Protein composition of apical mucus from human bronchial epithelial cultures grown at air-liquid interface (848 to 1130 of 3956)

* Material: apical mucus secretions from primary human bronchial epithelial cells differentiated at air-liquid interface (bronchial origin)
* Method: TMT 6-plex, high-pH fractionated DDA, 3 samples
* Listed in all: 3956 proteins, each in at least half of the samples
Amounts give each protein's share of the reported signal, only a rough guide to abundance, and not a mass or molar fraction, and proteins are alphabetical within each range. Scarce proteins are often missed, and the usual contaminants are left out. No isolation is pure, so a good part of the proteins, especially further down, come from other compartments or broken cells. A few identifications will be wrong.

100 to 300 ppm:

| gene | name | annotated in |
| --- | --- | --- |
| ACSL1 | Long-chain-fatty-acid--CoA ligase 1 | mitochondrion and peroxisome |
| ADGRF1 | Adhesion G-protein coupled receptor F1 | cell membrane and secreted |
| ADGRG6 | Adhesion G-protein coupled receptor G6 | cell membrane |
| AMY1B | Alpha-amylase 1B | secreted |
| ARHGDIB | Rho GDP-dissociation inhibitor 2 | cytoplasm and cytosol |
| ATIC | Bifunctional purine biosynthesis protein ATIC | cytoplasm and cytosol |
| B4GALT5 | Beta-1,4-galactosyltransferase 5 | Golgi |
| BLVRB | Flavin reductase (NADPH) | cytoplasm |
| BPNT1 | 3'(2'),5'-bisphosphate nucleotidase 1 |  |
| BROX | BRO1 domain-containing protein BROX | nucleus |
| C1RL | Complement C1r subcomponent-like protein | secreted |
| CALD1 | Caldesmon | cytoplasm and cytoskeleton |
| CAPN5 | Calpain-5 |  |
| CD14 | Monocyte differentiation antigen CD14 | cell membrane and secreted |
| CDC42BPB | Serine/threonine-protein kinase MRCK beta | cytoplasm and cell membrane |
| CRK | Adapter molecule crk | cytoplasm and cell membrane |
| DCTN1 | Dynactin subunit 1 | cytoplasm and cytoskeleton |
| DDAH1 | N(G),N(G)-dimethylarginine dimethylaminohydrolase 1 |  |
| DDX17 | Probable ATP-dependent RNA helicase DDX17 | nucleus and nucleolus |
| DDX3Y | ATP-dependent RNA helicase DDX3Y | cytoplasm and nucleus |
| DIP2B | Disco-interacting protein 2 homolog B | cell projection and dendrite |
| ENO2 | Gamma-enolase | cytoplasm and cell membrane |
| ERP29 | Endoplasmic reticulum resident protein 29 | endoplasmic reticulum and melanosome |
| FUBP1 | Far upstream element-binding protein 1 | nucleus |
| GALNS | N-acetylgalactosamine-6-sulfatase | lysosome |
| GALNT1 | Polypeptide N-acetylgalactosaminyltransferase 1 | Golgi and secreted |
| GPD2 | Glycerol-3-phosphate dehydrogenase, mitochondrial | mitochondrion |
| HNRNPF | Heterogeneous nuclear ribonucleoprotein F | nucleus and nucleoplasm |
| HRAS | GTPase HRas | cell membrane and Golgi |
| IMPDH2 | Inosine-5'-monophosphate dehydrogenase 2 | cytoplasm and nucleus |
| LAMB2 | Laminin subunit beta-2 | secreted and extracellular space |
| PHPT1 | 14 kDa phosphohistidine phosphatase | cytoplasm |
| PLXNB2 | Plexin-B2 | cell membrane |
| POR | NADPH--cytochrome P450 reductase | endoplasmic reticulum |
| PROM2 | Prominin-2 | apical cell membrane and basolateral cell membrane |
| PSMC6 | 26S proteasome regulatory subunit 10B | cytoplasm and nucleus |
| RPL13 | Large ribosomal subunit protein eL13 | cytoplasm |
| RPL13A | Large ribosomal subunit protein uL13 | cytoplasm |
| RPL15 | Large ribosomal subunit protein eL15 | cytoplasm |
| S100A16 | Protein S100-A16 | nucleus and nucleolus |
| SCARB2 | Lysosome membrane protein 2 | lysosome |
| SEMA4B | Semaphorin-4B | membrane |
| SEPTIN7 | Septin-7 | cytoplasm and chromosome |
| SIRPA | Tyrosine-protein phosphatase non-receptor type substrate 1 | membrane |
| SULF2 | Extracellular sulfatase Sulf-2 | endoplasmic reticulum and Golgi |
| TAOK3 | Serine/threonine-protein kinase TAO3 | cytoplasm and cell membrane |
| TBC1D10A | TBC1 domain family member 10A | cell projection and microvillus |
| TMED2 | Transmembrane emp24 domain-containing protein 2 | cytoplasmic vesicle membrane and cytoplasmic vesicle |
| TP53I3 | Quinone oxidoreductase PIG3 |  |
| USP5 | Ubiquitin carboxyl-terminal hydrolase 5 | cytoplasm and stress granule |
| VPS4A | Vacuolar protein sorting-associated protein 4A | late endosome membrane and midbody |
| VWA7 | von Willebrand factor A domain-containing protein 7 | secreted |

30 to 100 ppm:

| gene name | description | annotated in |
| --- | --- | --- |
| ABCE1 | ATP-binding cassette sub-family E member 1 | cytoplasm and mitochondrion |
| ABI3BP | Target of Nesh-SH3 | secreted |
| ACADM | Medium-chain specific acyl-CoA dehydrogenase, mitochondrial | mitochondrion |
| ACO1 | Cytoplasmic aconitate hydratase | cytoplasm and cytosol |
| ACSL4 | Long-chain-fatty-acid--CoA ligase 4 | mitochondrion and peroxisome |
| ADK | Adenosine kinase | nucleus and cytoplasm |
| AFDN | Afadin | cell junction and adherens junction |
| AFG3L2 | Mitochondrial inner membrane m-AAA protease component AFG3L2 | mitochondrion |
| AHCYL2 | Adenosylhomocysteinase 3 | cytoplasm and microsome |
| AHSA1 | Activator of 90 kDa heat shock protein ATPase homolog 1 | cytoplasm and cytosol |
| AIFM1 | Apoptosis-inducing factor 1, mitochondrial | mitochondrion and cytoplasm |
| AK2 | Adenylate kinase 2, mitochondrial | mitochondrion |
| AK3 | GTP:AMP phosphotransferase AK3, mitochondrial | mitochondrion |
| ALDH7A1 | Alpha-aminoadipic semialdehyde dehydrogenase | cytoplasm and cytosol |
| ANXA6 | Annexin A6 | cytoplasm and melanosome |
| AP1G1 | AP-1 complex subunit gamma-1 | Golgi and cytoplasmic vesicle |
| AP2A2 | AP-2 complex subunit alpha-2 | cell membrane and membrane |
| AP3B1 | AP-3 complex subunit beta-1 | cytoplasmic vesicle and clathrin-coated vesicle membrane |
| ARF5 | ADP-ribosylation factor 5 | Golgi and cytoplasm |
| ARF6 | ADP-ribosylation factor 6 | cytoplasm and cytosol |
| ARHGAP1 | Rho GTPase-activating protein 1 | cytoplasm |
| ARHGAP18 | Rho GTPase-activating protein 18 | cytoplasm |
| ARPC5L | Actin-related protein 2/3 complex subunit 5-like protein | cytoplasm and cytoskeleton |
| ATAD3A | ATPase family AAA domain-containing protein 3A | mitochondrion |
| ATP5PO | ATP synthase peripheral stalk subunit OSCP, mitochondrial | mitochondrion |
| ATP6V1B2 | V-type proton ATPase subunit B, brain isoform | apical cell membrane and melanosome |
| AZGP1 | Zinc-alpha-2-glycoprotein | secreted |
| B3GNT3 | N-acetyllactosaminide beta-1,3-N-acetylglucosaminyltransferase 3 | Golgi |
| BLVRA | Biliverdin reductase A | cytoplasm and cytosol |
| BPGM | Bisphosphoglycerate mutase |  |
| BSG | Basigin | melanosome and cell membrane |
| CAPZA2 | F-actin-capping protein subunit alpha-2 |  |
| CAV1 | Caveolin-1 | Golgi and cell membrane |
| CBR3 | Carbonyl reductase [NADPH] 3 | cytoplasm |
| CC2D1A | Coiled-coil and C2 domain-containing protein 1A | cytoplasm and nucleus |
| CHST4 | Carbohydrate sulfotransferase 4 | Golgi |
| CLIC3 | Chloride intracellular channel protein 3 | nucleus and membrane |
| CLUH | Clustered mitochondria protein homolog | cytoplasm and cytoplasmic granule |
| CPPED1 | Serine/threonine-protein phosphatase CPPED1 | cytoplasm |
| CSK | Tyrosine-protein kinase CSK | cytoplasm and cell membrane |
| CSNK1A1 | Casein kinase I isoform alpha | cytoplasm and cytoskeleton |
| CTSV | Cathepsin L2 | lysosome |
| CYB5R1 | NADH-cytochrome b5 reductase 1 | membrane |
| DBNL | Drebrin-like protein | cytoplasm and cytoskeleton |
| DDX5 | Probable ATP-dependent RNA helicase DDX5 | nucleus and nucleolus |
| DECR1 | 2,4-dienoyl-CoA reductase [(3E)-enoyl-CoA-producing], mitochondrial | mitochondrion |
| DHRS9 | Dehydrogenase/reductase SDR family member 9 | microsome membrane and endoplasmic reticulum |
| DHX15 | ATP-dependent RNA helicase DHX15 | nucleus and nucleolus |
| DIAPH1 | Protein diaphanous homolog 1 | cell membrane and cell projection |
| DLG1 | Disks large homolog 1 | cell membrane and basolateral cell membrane |
| DNAJA1 | DnaJ homolog subfamily A member 1 | membrane and cytoplasm |
| DNAJB1 | DnaJ homolog subfamily B member 1 | cytoplasm and nucleus |
| DNAJB11 | DnaJ homolog subfamily B member 11 | endoplasmic reticulum |
| DOCK9 | Dedicator of cytokinesis protein 9 | endomembrane system |
| EFNA1 | Ephrin-A1 | cell membrane and secreted |
| EIF2S1 | Eukaryotic translation initiation factor 2 subunit 1 | cytoplasm and stress granule |
| EIF2S3 | Eukaryotic translation initiation factor 2 subunit 3 | cytoplasm and cytosol |
| EIF3D | Eukaryotic translation initiation factor 3 subunit D | cytoplasm |
| EIF4B | Eukaryotic translation initiation factor 4B |  |
| ELOB | Elongin-B | nucleus |
| EML4 | Echinoderm microtubule-associated protein-like 4 | cytoplasm and cytoskeleton |
| ERLIN1 | Erlin-1 | endoplasmic reticulum |
| ERLIN2 | Erlin-2 | endoplasmic reticulum |
| ERP44 | Endoplasmic reticulum resident protein 44 | endoplasmic reticulum |
| ESD | S-formylglutathione hydrolase | cytoplasm and cytoplasmic vesicle |
| F11R | Junctional adhesion molecule A | cell junction and tight junction |
| F3 | Tissue factor | membrane and secreted |
| G3N0V0 | Ig-like domain-containing protein |  |
| GALE | UDP-glucose 4-epimerase |  |
| GALNT3 | Polypeptide N-acetylgalactosaminyltransferase 3 | Golgi |
| GALNT5 | Polypeptide N-acetylgalactosaminyltransferase 5 | Golgi |
| GALNT6 | Polypeptide N-acetylgalactosaminyltransferase 6 | Golgi |
| GBA1 | Lysosomal acid glucosylceramidase | lysosome |
| GBE1 | 1,4-alpha-glucan-branching enzyme |  |
| GBP6 | Guanylate-binding protein 6 | cytoplasmic vesicle |
| GLIPR2 | Golgi-associated plant pathogenesis-related protein 1 | Golgi |
| GNA15 | Guanine nucleotide-binding protein subunit alpha-15 |  |
| GNG12 | Guanine nucleotide-binding protein G(I)/G(S)/G(O) subunit gamma-12 | cell membrane |
| GORASP2 | Golgi reassembly-stacking protein 2 | Golgi and endoplasmic reticulum |
| GPC4 | Glypican-4 | cell membrane and secreted |
| GPRC5B | G-protein coupled receptor family C group 5 member B | cell membrane and cytoplasmic vesicle membrane |
| GPX4 | Phospholipid hydroperoxide glutathione peroxidase GPX4 | mitochondrion and cytoplasm |
| GRHPR | Glyoxylate reductase/hydroxypyruvate reductase |  |
| GSPT2 | Eukaryotic peptide chain release factor GTP-binding subunit ERF3B | cytoplasm |
| HADH | Hydroxyacyl-coenzyme A dehydrogenase, mitochondrial | mitochondrion |
| HARS1 | Histidine--tRNA ligase, cytoplasmic | cytoplasm |
| HIBCH | 3-hydroxyisobutyryl-CoA hydrolase, mitochondrial | mitochondrion |
| HINT1 | Adenosine 5'-monophosphoramidase HINT1 | cytoplasm and nucleus |
| HLA-A | HLA class I histocompatibility antigen, A alpha chain | cell membrane and endoplasmic reticulum |
| HLA-DRB1 | HLA class II histocompatibility antigen, DRB1 beta chain | cell membrane and endoplasmic reticulum |
| HNRNPA3 | Heterogeneous nuclear ribonucleoprotein A3 | nucleus |
| HNRNPAB | Heterogeneous nuclear ribonucleoprotein A/B | nucleus and cytoplasm |
| HNRNPH1 | Heterogeneous nuclear ribonucleoprotein H | nucleus and nucleoplasm |
| HNRNPH2 | Heterogeneous nuclear ribonucleoprotein H2 | nucleus and nucleoplasm |
| HUWE1 | E3 ubiquitin-protein ligase HUWE1 | cytoplasm and nucleus |
| IARS2 | Isoleucine--tRNA ligase, mitochondrial | mitochondrion |
| IDE | Insulin-degrading enzyme | cytoplasm and cytosol |
| IGF2R | Cation-independent mannose-6-phosphate receptor | Golgi and endosome membrane |
| IL18 | Interleukin-18 | cytoplasm and cytosol |
| IL1RAP | Interleukin-1 receptor accessory protein | cell membrane and secreted |
| IST1 | IST1 homolog | cytoplasmic vesicle and cytoplasm |
| ITCH | E3 ubiquitin-protein ligase Itchy homolog | cell membrane and cytoplasm |
| KARS1 | Lysine--tRNA ligase | cytoplasm and cytosol |
| KHSRP | Far upstream element-binding protein 2 | nucleus and cytoplasm |
| LARS1 | Leucine--tRNA ligase, cytoplasmic | cytoplasm |
| LDLR | Low-density lipoprotein receptor | cell membrane and membrane |
| LGALS8 | Galectin-8 | cytoplasmic vesicle and cytoplasm |
| LMO7 | LIM domain only protein 7 |  |
| LOX | Protein-lysine 6-oxidase | secreted and extracellular space |
| LRBA | Lipopolysaccharide-responsive and beige-like anchor protein | cell membrane and endoplasmic reticulum |
| LYPLA2 | Acyl-protein thioesterase 2 | cytoplasm |
| MACROH2A2 | Core histone macro-H2A.2 | nucleus and chromosome |
| MAN1A1 | Mannosyl-oligosaccharide 1,2-alpha-mannosidase IA | Golgi |
| MAN1C1 | Mannosyl-oligosaccharide 1,2-alpha-mannosidase IC | Golgi |
| MAP2K2 | Dual specificity mitogen-activated protein kinase kinase 2 | cytoplasm and membrane |
| MAP4 | Microtubule-associated protein 4 | cytoplasm and cytoskeleton |
| MAPK1 | Mitogen-activated protein kinase 1 | cytoplasm and cytoskeleton |
| MARS1 | Methionine--tRNA ligase, cytoplasmic | cytoplasm and cytosol |
| MATR3 | Matrin-3 | nucleus |
| MBTPS1 | Membrane-bound transcription factor site-1 protease | endoplasmic reticulum and Golgi |
| ME1 | NADP-dependent malic enzyme | cytoplasm |
| MFGE8 | Lactadherin | membrane and secreted |
| MINPP1 | Multiple inositol polyphosphate phosphatase 1 | endoplasmic reticulum and secreted |
| MMP14 | Matrix metalloproteinase-14 | cell membrane and melanosome |
| MTAP | S-methyl-5'-thioadenosine phosphorylase | cytoplasm and nucleus |
| MTHFD1 | C-1-tetrahydrofolate synthase, cytoplasmic | cytoplasm |
| MX1 | Interferon-induced GTP-binding protein Mx1 | cytoplasm and endoplasmic reticulum |
| MXRA5 | Matrix-remodeling-associated protein 5 | secreted |
| MYO5C | Unconventional myosin-Vc |  |
| NAA15 | N-alpha-acetyltransferase 15, NatA auxiliary subunit | cytoplasm and nucleus |
| NEU1 | Sialidase-1 | lysosome and cell membrane |
| NIT2 | Omega-amidase NIT2 | cytoplasm |
| NRP1 | Neuropilin-1 | secreted and mitochondrion |
| NSFL1C | NSFL1 cofactor p47 | nucleus and Golgi |
| NUDC | Nuclear migration protein nudC | cytoplasm and cytoskeleton |
| NUDT5 | ADP-sugar pyrophosphatase | nucleus |
| NUTF2 | Nuclear transport factor 2 | cytoplasm and cytosol |
| OTUB1 | Ubiquitin thioesterase OTUB1 | cytoplasm |
| PACSIN3 | Protein kinase C and casein kinase substrate in neurons protein 3 | cytoplasm and cell membrane |
| PATJ | InaD-like protein | cell junction and tight junction |
| PDCD6 | Programmed cell death protein 6 | endoplasmic reticulum and cytoplasmic vesicle |
| PDLIM5 | PDZ and LIM domain protein 5 | postsynaptic density and presynapse |
| PFN2 | Profilin-2 | cytoplasm and cytoskeleton |
| PHGDH | D-3-phosphoglycerate dehydrogenase |  |
| PICALM | Phosphatidylinositol-binding clathrin assembly protein | cell membrane and membrane |
| PIP4K2C | Phosphatidylinositol 5-phosphate 4-kinase type-2 gamma | endoplasmic reticulum and cytoplasm |
| PITPNB | Phosphatidylinositol transfer protein beta isoform | Golgi and endoplasmic reticulum |
| PKP3 | Plakophilin-3 | nucleus and cell junction |
| PLBD2 | Putative phospholipase B-like 2 | lysosome |
| PLOD3 | Multifunctional procollagen lysine hydroxylase and glycosyltransferase LH3 | rough endoplasmic reticulum and endoplasmic reticulum |
| PMM2 | Phosphomannomutase 2 | cytoplasm |
| PNP | Purine nucleoside phosphorylase | cytoplasm |
| PPP1CA | Serine/threonine-protein phosphatase PP1-alpha catalytic subunit | cytoplasm and nucleus |
| PPP1CB | Serine/threonine-protein phosphatase PP1-beta catalytic subunit | cytoplasm and nucleus |
| PPP1R7 | Protein phosphatase 1 regulatory subunit 7 | nucleus |
| PRMT1 | Protein arginine N-methyltransferase 1 | nucleus and nucleoplasm |
| PSAT1 | Phosphoserine aminotransferase |  |
| PSMB8 | Proteasome subunit beta type-8 | cytoplasm and nucleus |
| PSMD1 | 26S proteasome non-ATPase regulatory subunit 1 |  |
| PSMD12 | 26S proteasome non-ATPase regulatory subunit 12 |  |
| PSMD6 | 26S proteasome non-ATPase regulatory subunit 6 |  |
| PTPA | Serine/threonine-protein phosphatase 2A activator | cytoplasm and nucleus |
| PTPN11 | Tyrosine-protein phosphatase non-receptor type 11 | cytoplasm and nucleus |
| PTPRF | Receptor-type tyrosine-protein phosphatase F | membrane |
| PTPRS | Receptor-type tyrosine-protein phosphatase S | cell membrane and cell projection |
| PUF60 | Poly(U)-binding-splicing factor PUF60 | nucleus |
| RAB12 | Ras-related protein Rab-12 | recycling endosome membrane and lysosome |
| RAB2B | Ras-related protein Rab-2B | cell membrane and endoplasmic reticulum |
| RAB37 | Ras-related protein Rab-37 | cytoplasmic vesicle and cell projection |
| RAB43 | Ras-related protein Rab-43 | cytoplasmic vesicle and phagosome |
| RAB4A | Ras-related protein Rab-4A | membrane and cytoplasm |
| RAB4B | Ras-related protein Rab-4B | cell membrane and early endosome membrane |
| RAD23B | UV excision repair protein RAD23 homolog B | nucleus and cytoplasm |
| RHPN2 | Rhophilin-2 | cytoplasm and perinuclear region |
| RNH1 | Ribonuclease inhibitor | cytoplasm and nucleus |
| RO60 | RNA-binding protein RO60 | cytoplasm |
| RPL10 | Large ribosomal subunit protein uL16 | cytoplasm |
| RPL17 | Large ribosomal subunit protein uL22 | cytoplasm |
| RPL23 | Large ribosomal subunit protein uL14 | cytoplasm |
| RPL23A | Large ribosomal subunit protein uL23 | cytoplasm and nucleus |
| RPL26 | Large ribosomal subunit protein uL24 | cytoplasm |
| RPL27 | Large ribosomal subunit protein eL27 | cytoplasm and cytosol |
| RPL28 | Large ribosomal subunit protein eL28 | cytoplasm |
| RPL34 | Large ribosomal subunit protein eL34 | cytoplasm and cytosol |
| RPS25 | Small ribosomal subunit protein eS25 | cytoplasm |
| RPS5 | Small ribosomal subunit protein uS7 | cytoplasm and nucleus |
| RTN3 | Reticulon-3 | endoplasmic reticulum and Golgi |
| RUVBL1 | RuvB-like 1 | nucleus and nucleoplasm |
| SARS1 | Serine--tRNA ligase, cytoplasmic | cytoplasm and nucleus |
| SBDS | Ribosome maturation protein SBDS | cytoplasm and nucleus |
| SDHA | Succinate dehydrogenase [ubiquinone] flavoprotein subunit, mitochondrial | mitochondrion |
| SEMA3F | Semaphorin-3F | secreted |
| SEMA7A | Semaphorin-7A | cell membrane |
| SEPTIN2 | Septin-2 | cytoplasm and cytoskeleton |
| SEPTIN9 | Septin-9 | cytoplasm and cytoskeleton |
| SERPINB8 | Serpin B8 | cytoplasm |
| SERPINE2 | Glia-derived nexin | secreted and extracellular space |
| SERPINH1 | Serpin H1 | endoplasmic reticulum |
| SLC3A2 | Amino acid transporter heavy chain SLC3A2 | apical cell membrane and cell membrane |
| SMIM22 | Small integral membrane protein 22 | membrane and late endosome |
| SMPDL3B | Acid sphingomyelinase-like phosphodiesterase 3b | secreted and cell membrane |
| SNAP23 | Synaptosomal-associated protein 23 | cell membrane and synapse |
| SNX2 | Sorting nexin-2 | early endosome membrane and cell projection |
| SNX3 | Sorting nexin-3 | early endosome and cytoplasmic vesicle |
| SNX6 | Sorting nexin-6 | early endosome and early endosome membrane |
| SP100 | Nuclear autoantigen Sp-100 | nucleus and pml body |
| SRI | Sorcin | cytoplasm and sarcoplasmic reticulum membrane |
| SRPX2 | Sushi repeat-containing protein SRPX2 | secreted and cytoplasm |
| SRSF1 | Serine/arginine-rich splicing factor 1 | cytoplasm and nucleus |
| ST14 | Suppressor of tumorigenicity 14 protein | membrane |
| STK25 | Serine/threonine-protein kinase 25 | cytoplasm and Golgi |
| STT3A | Dolichyl-diphosphooligosaccharide--protein glycosyltransferase subunit STT3A | endoplasmic reticulum |
| SUCLA2 | Succinate--CoA ligase [ADP-forming] subunit beta, mitochondrial | mitochondrion |
| SYTL2 | Synaptotagmin-like protein 2 | cytoplasm and cell membrane |
| TBCA | Tubulin-specific chaperone A | cytoplasm and cytoskeleton |
| TC2N | Tandem C2 domains nuclear protein | nucleus |
| TGFB2 | Transforming growth factor beta-2 proprotein | secreted and extracellular space |
| TLR2 | Toll-like receptor 2 | membrane and cytoplasmic vesicle |
| TMEM132A | Transmembrane protein 132A | Golgi and endoplasmic reticulum |
| TMOD3 | Tropomodulin-3 | cytoplasm and cytoskeleton |
| TMPRSS11B | Transmembrane protease serine 11B | cell membrane |
| TOLLIP | Toll-interacting protein | cytoplasm and endosome |
| TOP1 | DNA topoisomerase 1 | nucleus and nucleolus |
| TRIP10 | Cdc42-interacting protein 4 | cytoplasm and cytoskeleton |
| UBE2L3 | Ubiquitin-conjugating enzyme E2 L3 | nucleus and cytoplasm |
| UBL3 | Ubiquitin-like protein 3 | cell membrane |
| UBR4 | E3 ubiquitin-protein ligase UBR4 | cytoplasm and cytoskeleton |
| UGDH | UDP-glucose 6-dehydrogenase |  |
| UQCRC1 | Cytochrome b-c1 complex subunit 1, mitochondrial | mitochondrion |
| VAT1 | Synaptic vesicle membrane protein VAT-1 homolog | cytoplasm and mitochondrion |
| XPO1 | Exportin-1 | cytoplasm and nucleus |